# Importin-4 (IPO4), Homo sapiens [Q8TEX9] (entries 1 to 235 of 940)

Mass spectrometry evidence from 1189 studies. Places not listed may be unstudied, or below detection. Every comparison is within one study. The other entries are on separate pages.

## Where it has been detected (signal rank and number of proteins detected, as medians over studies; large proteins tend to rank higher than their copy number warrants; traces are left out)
  H1975 cells	no. 130 of 3000 (1 study)
  kidney organoids	no. 140 of 3500 (1 study)
  A549-ACE2 cells (Homo sapiens with Severe acute respiratory syndrome-related coronavirus)	no. 190 of 5700 (1 study)
  1321N1 cells	no. 310 of 11000 (1 study)
  iPSC-derived midbrain progenitor cells	no. 260 of 6700 (1 study)
  CHP-212 cells	no. 150 of 1900 (1 study)
  A549 cells (Homo sapiens with Human adenovirus C serotype 5)	no. 270 of 5600 (1 study)
  MM6 cells	no. 290 of 5900 (1 study)
  UM-UC-3 cells	no. 250 of 4100 (2 studies, 140 to 350)
  A549 cells (Homo sapiens with Influenza B virus)	no. 290 of 5300 (1 study)
  1BR3-hTERT cells	no. 420 of 7400 (1 study)
  SCC13 cells	no. 330 of 4400 (1 study)
  SD-1 cells	no. 400 of 5700 (1 study)
  UT-7 cells	no. 410 of 5900 (1 study)
  sperm	no. 320 of 3300 (8 studies, middle half 280 to 410)
  SaOS-2 cells	no. 470 of 7000 (1 study)
  SCaBER cells	no. 420 of 5400 (1 study)
  low-grade serous ovarian cancer cells	no. 340 of 3400 (1 study)
  KG-1 cells	no. 450 of 6000 (1 study)
  Mono-Mac-6 cells	no. 450 of 6000 (1 study)
  A549 cells (Homo sapiens with Simian adenovirus Y25 with Severe acute respiratory syndrome coronavirus 2)	no. 480 of 6400 (1 study)
  SK-N-BE(2) cells (Homo sapiens with Human alphaherpesvirus 3)	no. 450 of 5600 (1 study)
  MDA-MB-231-LM2 cells	no. 460 of 5600 (1 study)
  NCI-H660 cells	no. 600 of 9500 (1 study)
  HEL92.1.7 cells	no. 470 of 5800 (1 study)
  A549-ACE2 cells (Homo sapiens with Severe acute respiratory syndrome coronavirus 2)	no. 470 of 5700 (3 studies, 170 to 2500)
  ME-1 cells	no. 480 of 5800 (1 study)
  A549-ACE2 cells	no. 470 of 5700 (3 studies, 190 to 2600)
  cultured cancer cells	no. 570 of 8300 (1 study)
  EOL-1 cells	no. 490 of 5900 (1 study)
  SET-2 cells	no. 500 of 5900 (1 study)
  lymphoblastoid cells	no. 390 of 3600 (2 studies, 390 to 400)
  D283 Med cells	no. 640 of 9600 (1 study)
  HCCLM3 cells	no. 500 of 5800 (1 study)
  CD34+ bone marrow cells	no. 420 of 4100 (1 study)
  RS4;11 cells	no. 510 of 5800 (1 study)
  PSN1 cells	no. 630 of 8900 (1 study)
  A673 cells	no. 520 of 5900 (2 studies, 500 to 540)
  HepAD38 cells	no. 450 of 4400 (1 study)
  UPMD2 cells	no. 380 of 3200 (1 study)
  A2780 cells	no. 600 of 7300 (3 studies, 520 to 1000)
  OCI-AML5 cells	no. 540 of 5900 (1 study)
  NIH:OVCAR-3 cells	no. 510 of 4900 (1 study)
  prostate tumor orthograft (Homo sapiens with Mus musculus)	no. 390 of 3000 (1 study)
  SK-BR-3 cells	no. 550 of 5600 (3 studies, 500 to 2400)
  SW1990 cells	no. 630 of 7000 (1 study)
  OCI-AML2 cells	no. 540 of 5200 (2 studies, 500 to 580)
  iPS cells	no. 440 of 3400 (5 studies, 350 to 1000)
  JSQ-3 cells	no. 430 of 3300 (1 study)
  iPSC-derived cardiac cells	no. 630 of 6800 (1 study)
  SW1463 cells	no. 710 of 8600 (1 study)
  JeKo-1 cells	no. 570 of 5500 (1 study)
  epithelial cells	no. 410 of 2900 (1 study)
  giant cell tumor of bone cells	no. 650 of 7000 (1 study)
  SW1710 cells	no. 390 of 2500 (1 study)
  COR-L24 cells	no. 720 of 8500 (1 study)
  endothelial cells	no. 510 of 4300 (1 study)
  hESC-derived organoids	no. 670 of 7200 (1 study)
  ovarian clear cell carcinoma cells	no. 620 of 6100 (1 study)
  BxPC-3 cells	no. 460 of 3300 (3 studies, 460 to 1600)
  HL-60 cells	no. 590 of 5400 (5 studies, 220 to 2300)
  UPMM3 cells	no. 460 of 3200 (1 study)
  H4 cells	no. 580 of 5100 (1 study)
  SIG-M5 cells	no. 620 of 5800 (1 study)
  Ewing sarcoma cells	no. 700 of 7300 (1 study)
  SK-N-BE(2) cells	no. 670 of 6600 (2 studies, 530 to 810)
  LS180 cells	no. 860 of 11000 (1 study)
  NCI-H23 cells	no. 620 of 5400 (2 studies, 370 to 860)
  PL-21 cells	no. 640 of 5700 (1 study)
  KG-1a cells	no. 650 of 6000 (1 study)
  lymphoma cell lines	no. 810 of 9100 (1 study)
  A549-hACE2 cells (Homo sapiens with Severe acute respiratory syndrome coronavirus 2)	no. 700 of 6700 (1 study)
  bladder cancer cell lines	no. 600 of 4900 (1 study)
  NCI-H2030 cells	no. 650 of 5600 (2 studies, 510 to 780)
  ovarian tumor	no. 740 of 7300 (3 studies, 730 to 1600)
  LM2 cells	no. 750 of 7400 (1 study)
  SKM-1 cells	no. 680 of 6000 (1 study)
  H1299 cells	no. 750 of 7300 (3 studies, 540 to 1700)
  induced pluripotent stem cells	no. 740 of 7000 (20 studies, middle half 530 to 1100)
  DU145 cells	no. 700 of 6200 (2 studies, 560 to 850)
  SQ20B cells	no. 510 of 3200 (1 study)
  OCI-Ly1 cells	no. 800 of 7900 (1 study)
  LUHMES cells	no. 620 of 4700 (2 studies, 480 to 760)
  naive pluripotent stem cells	no. 600 of 4300 (1 study)
  92-1 cells	no. 500 of 2900 (1 study)
  U-87 MG cells	no. 660 of 5200 (4 studies, 430 to 1000)
  MCF-7 cells	no. 600 of 4200 (35 studies, middle half 460 to 920)
  A549-hACE2 cells	no. 760 of 6700 (1 study)
  ML-2 cells	no. 710 of 5800 (1 study)
  PLB-985 cells	no. 720 of 5900 (1 study)
  HCC827 cells	no. 640 of 4500 (2 studies, 270 to 1000)
  SKOV3-IP1 cells	no. 760 of 6300 (1 study)
  hematopoietic stem cells	no. 560 of 3500 (1 study)
  Flp-In 293 cells	no. 840 of 7700 (1 study)
  pancreatic cancer cells	no. 810 of 7000 (2 studies, 740 to 880)
  RKO cells	no. 700 of 5200 (9 studies, middle half 570 to 720)
  NCI-H1975 cells	no. 720 of 5500 (2 studies, 670 to 760)
  HEK293 Flp-In cells	no. 900 of 8400 (1 study)
  HEK293T cells	no. 710 of 5200 (47 studies, middle half 470 to 980)
  NCI-H292 cells	no. 440 of 2000 (1 study)
  imBMEP-A cells	no. 590 of 3500 (1 study)
  Expi293F cells	no. 580 of 3400 (1 study)
  SK-MEL-147 cells	no. 890 of 8000 (1 study)
  jejunal enteroids	no. 820 of 6700 (1 study)
  HEK293 cells	no. 750 of 5500 (51 studies, middle half 590 to 1000)
  SK-MEL-2 cells	no. 810 of 6600 (1 study)
  hTERT RPE-1 cells	no. 850 of 7100 (3 studies, 560 to 880)
  GSC456 glioblastoma stem cells	no. 860 of 7000 (1 study)
  U2OS cells	no. 730 of 4800 (20 studies, middle half 560 to 1600)
  LS1034 cells	no. 930 of 7900 (1 study)
  SNU-C5 cells (Homo sapiens with Escherichia coli)	no. 1000 of 9100 (1 study)
  BT-474 cells	no. 810 of 5800 (4 studies, 480 to 1500)
  DKFZ-BT40 cells	no. 790 of 5600 (1 study)
  Ewing sarcoma xenograft tumors (Homo sapiens with Mus musculus)	no. 790 of 5600 (1 study)
  UPMM2 cells	no. 580 of 3000 (1 study)
  NCI-H838 cells	no. 590 of 3100 (1 study)
  testis	no. 660 of 3900 (2 studies, 310 to 1000)
  Huh1 cells	no. 820 of 5900 (2 studies, 310 to 1300)
  H9 embryonic stem cells	no. 720 of 4600 (1 study)
  MelJuSo cells	no. 770 of 5000 (2 studies, 740 to 800)
  H460 cells	no. 750 of 4800 (2 studies, 270 to 1200)
  enteroids	no. 860 of 6300 (1 study)
  SCC61 cells	no. 630 of 3300 (1 study)
  293T cells	no. 800 of 5400 (2 studies, 480 to 1100)
  brain endothelial cells	no. 1000 of 8500 (1 study)
  C1R cells	no. 520 of 2200 (1 study)
  BJ-5ta cells	no. 880 of 6400 (1 study)
  AGS cells	no. 800 of 5300 (3 studies, 420 to 1100)
  Patu-T cells	no. 590 of 2800 (1 study)
  SeAx cells	no. 660 of 3500 (1 study)
  cervical squamous cell carcinoma cells	no. 900 of 6300 (1 study)
  NT2-D1 cells	no. 790 of 4800 (1 study)
  neural stem cells	no. 1000 of 8400 (2 studies, 910 to 1200)
  HAP1 cells	no. 950 of 7000 (12 studies, middle half 770 to 1100)
  HepG2 cells	no. 870 of 5700 (22 studies, middle half 580 to 1200)
  prostate cancer organoids	no. 970 of 7100 (1 study)
  PC-3 cells	no. 880 of 5800 (10 studies, middle half 580 to 980)
  T-REx-293 cells	no. 970 of 7100 (2 studies, 350 to 1600)
  A1847 cells	no. 770 of 4400 (1 study)
  MO3.13 cells	no. 590 of 2600 (2 studies, 390 to 790)
  lentoid bodies	no. 1100 of 8700 (1 study)
  WM239A cells	no. 980 of 7200 (1 study)
  LP-1 cells	no. 1000 of 8100 (1 study)
  liver sinusoidal endothelial cells	no. 960 of 6800 (1 study)
  OCI-AML3 cells	no. 770 of 4300 (3 studies, 630 to 980)
  blood	no. 690 of 3400 (1 study)
  RD cells	no. 1000 of 7700 (2 studies)
  kidney endothelial cells	no. 1100 of 8500 (1 study)
  CD4+ T cells	no. 1000 of 7700 (3 studies, 1000 to 3100)
  THP-1 macrophages (Homo sapiens with Vaccinia virus)	no. 1000 of 7200 (1 study)
  A549 cells	no. 950 of 6200 (29 studies, middle half 650 to 1400)
  QBI-293 cells	no. 1000 of 7000 (1 study)
  colorectal adenoma	no. 870 of 5200 (2 studies, 260 to 1500)
  LM3 cells	no. 880 of 5300 (1 study)
  VM-Cub-1 cells	no. 600 of 2400 (1 study)
  DKFZ-BT66 cells	no. 920 of 5700 (1 study)
  143B cells	no. 820 of 4500 (1 study)
  JJN-3 cells	no. 1100 of 8400 (1 study)
  MV4-11 cells	no. 980 of 6300 (6 studies, 610 to 1300)
  MFM223 and MDA-MB-231 cells	no. 1000 of 6900 (1 study)
  OVCAR-3 cells	no. 1100 of 7300 (3 studies, 940 to 2100)
  naive T cells	no. 920 of 5400 (1 study)
  K562 cells	no. 970 of 5900 (24 studies, middle half 740 to 1200)
  U937 cells	no. 930 of 5400 (6 studies, 480 to 1400)
  H4 neuroglioma cells	no. 750 of 3500 (1 study)
  MCF10A cells	no. 860 of 4500 (10 studies, middle half 620 to 1600)
  HEK293T cells (Homo sapiens with Severe acute respiratory syndrome coronavirus 2)	no. 930 of 5200 (1 study)
  lung endothelial cells	no. 1200 of 8500 (1 study)
  bone marrow mesenchymal stem cells	no. 960 of 5500 (2 studies, 960 to 970)
  Kasumi-1 cells	no. 870 of 4500 (3 studies, 410 to 910)
  NB4 cells	no. 910 of 4900 (2 studies, 500 to 1300)
  iPSC-derived neural stem cells	no. 500 of 1500 (1 study)
  embryoid bodies	no. 1100 of 7200 (1 study)
  OVCAR-8 cells	no. 1000 of 6000 (3 studies, 740 to 1200)
  Panc-1 cells	no. 1000 of 5900 (7 studies, 640 to 1800)
  NCH82 cells	no. 670 of 2600 (1 study)
  SNU-C5 cells	no. 1200 of 8000 (1 study)
  MCF7 and T47D cells	no. 1100 of 7400 (1 study)
  colon organoids	no. 970 of 5400 (2 studies, 740 to 1200)
  293T cells (Homo sapiens with Severe acute respiratory syndrome coronavirus 2)	no. 1100 of 7600 (1 study)
  KM12C cells	no. 1100 of 6800 (1 study)
  BLM cells	no. 1200 of 7700 (1 study)
  H441 cells	no. 1200 of 7700 (2 studies, 740 to 1600)
  organotypic epidermis	no. 1100 of 6700 (1 study)
  H292 cells	no. 550 of 1700 (1 study)
  MDA-MB-468 cells	no. 1000 of 5600 (5 studies, 550 to 1200)
  HUVEC-CS cells	no. 1000 of 5900 (1 study)
  SH-SY5Y cells	no. 1100 of 7100 (15 studies, middle half 930 to 1400)
  A549 cells (Homo sapiens with Influenza A virus)	no. 1100 of 7100 (4 studies, 420 to 1500)
  memory T cells	no. 1000 of 5500 (1 study)
  gastric cancer cell lines	no. 1200 of 7500 (1 study)
  MIA PaCa-2 cells	no. 970 of 5100 (13 studies, middle half 840 to 1100)
  Mast97 cells	no. 1300 of 8700 (1 study)
  MOLM-13 cells	no. 950 of 4800 (4 studies, 630 to 2300)
  TT cells	no. 1200 of 8100 (1 study)
  CD8+ T cells	no. 730 of 2800 (2 studies, 400 to 1100)
  EGI-1 cells	no. 1100 of 5800 (1 study)
  KURAMOCHI cells	no. 990 of 5100 (1 study)
  A375 cells	no. 1100 of 5800 (15 studies, middle half 750 to 1200)
  placenta barrier model	no. 1200 of 7000 (1 study)
  osteosarcoma cells	no. 1200 of 7100 (1 study)
  neural progenitor cells	no. 1200 of 7300 (3 studies, 1100 to 2900)
  SUM159PT cells	no. 1100 of 5600 (5 studies, 540 to 1700)
  trophectoderm-like cells	no. 1300 of 8600 (1 study)
  melanoma	no. 1200 of 7300 (3 studies, 860 to 1700)
  Caki-1 cells	no. 680 of 2200 (3 studies, 540 to 1300)
  endothelial colony forming cells	no. 1300 of 8300 (1 study)
  KBM-7 cells	no. 1300 of 7500 (1 study)
  brain microvascular endothelial cells	no. 1000 of 4900 (5 studies, 620 to 1700)
  RPE1 cells	no. 800 of 3000 (5 studies, 560 to 1900)
  high-grade glioma	no. 980 of 4600 (1 study)
  pancreatic duct-like organoids	no. 1000 of 5200 (2 studies, 540 to 1500)
  RT-112 cells	no. 740 of 2600 (2 studies, 280 to 1200)
  H1944 cells	no. 750 of 2700 (1 study)
  OSU-CLL cells	no. 420 of 840 (1 study)
  U251 cells	no. 1200 of 6600 (2 studies, 1100 to 1300)
  LNCaP cells	no. 1100 of 6000 (7 studies, 300 to 2000)
  induced neurons	no. 1200 of 6400 (5 studies, 880 to 2800)
  ChiPS4 cells	no. 920 of 3900 (1 study)
  DAOY cells	no. 1100 of 5900 (2 studies, 320 to 2000)
  MRC-5 cells (Homo sapiens with Simian adenovirus Y25 with Severe acute respiratory syndrome coronavirus 2)	no. 1100 of 5900 (1 study)
  Jurkat cells	no. 1100 of 5900 (18 studies, middle half 1000 to 1500)
  skin fibroblasts	no. 1000 of 4500 (5 studies, 580 to 2500)
  pancreatic stellate cells	no. 970 of 4200 (1 study)
  OECM-1 cells	no. 1200 of 6700 (1 study)
  RC-K8 cells	no. 1300 of 7800 (1 study)
  U1 cells (Homo sapiens with Human immunodeficiency virus 1)	no. 1200 of 6400 (1 study)
  Burkitt lymphoma tumor	no. 1100 of 4900 (1 study)
  dermal microvascular endothelial cells	no. 1200 of 6700 (2 studies, 760 to 1700)
  HPDE cells	no. 760 of 2500 (1 study)
  Panc 10.05 cells	no. 1100 of 5500 (1 study)
  fibroblasts (Homo sapiens with human cytomegalovirus)	no. 1200 of 6600 (1 study)
  LN-229 cells	no. 820 of 2900 (1 study)
  tumor pericytes	no. 1100 of 5600 (1 study)
  bone marrow mesenchymal stromal cells	no. 1200 of 5800 (1 study)